== Mus musculus Otud7a OTU domain-containing protein 7A ==

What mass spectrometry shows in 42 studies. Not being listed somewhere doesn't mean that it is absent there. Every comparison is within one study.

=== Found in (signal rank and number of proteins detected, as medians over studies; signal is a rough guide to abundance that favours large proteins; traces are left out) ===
corpus callosum [no. 780 of 4500 (1 study)]
hippocampal neurons [no. 2500 of 8000 (1 study)]
frontal cortex [no. 2100 of 5400 (2 studies, 720 to 3500)]
dentate gyrus [no. 2400 of 4700 (1 study)]
cortical neurons [no. 3500 of 8600 (1 study)]
NIH-3T3 cells [no. 2900 of 5700 (1 study)]
cerebral cortex [no. 3200 of 6700 (4 studies, 1900 to 4500)]
striatum [no. 3400 of 6500 (5 studies, 2300 to 4100)]
prefrontal cortex [no. 3300 of 6200 (3 studies, 3100 to 3400)]
hippocampus [no. 3500 of 6300 (12 studies, middle half 2900 to 4400)]
midbrain [no. 3200 of 5100 (1 study)]
brain [no. 4100 of 7200 (8 studies, middle half 3600 to 4400)]
cortex [no. 4100 of 6700 (1 study)]
thalamus [no. 4700 of 8800 (1 study)]

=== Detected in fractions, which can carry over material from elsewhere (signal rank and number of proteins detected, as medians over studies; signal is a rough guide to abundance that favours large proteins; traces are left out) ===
cerebral cortex, synaptoneurosomes [no. 1800 of 8600 (1 study)]

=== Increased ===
DSS colitis day 80 vs healthy — decellularized extracellular matrix of colon from mice — 2.9× (n=5)

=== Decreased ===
lysolecithin lesion at 7 dpi vs no injection — corpus callosum of mice — quantified only in 0 dpi control (n=4)
lysolecithin lesion at 14 dpi vs no injection — corpus callosum of mice — quantified only in 0 dpi control (n=5)

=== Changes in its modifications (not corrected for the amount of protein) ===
S515 phosphorylation (Q8R554): TrkC D240A;D242A knock-in vs wild type — cortex of 4-6 week-old mice — 1.3× higher (n=4)
S522 phosphorylation (Q8R554): TrkC D240A;D242A knock-in vs wild type — cortex of 4-6 week-old mice — 1.4× higher (n=4)
S574+S585 phosphorylation (Q8R554): TrkC D240A;D242A knock-in vs wild type — hippocampus of 4-week-old mice — 1.6× lower (n=4)
S585 phosphorylation (Q8R554): TrkC D240A;D242A knock-in vs wild type — hippocampus of 4-week-old mice — 1.4× lower (n=4)
S731 phosphorylation (Q8R554): pilocarpine-induced status epilepticus vs mock treatment, both 4 h after, diazepam given to both — hippocampus of adult male C57BL/6N mice — 1.5× lower (n=4)
S749 phosphorylation (Q8R554): high KCl (56 mM, 5 min) vs low KCl (5.6 mM, 5 min) — cultured hippocampal neurons from mouse embryos (DIV21) — 1.4× lower (n=4)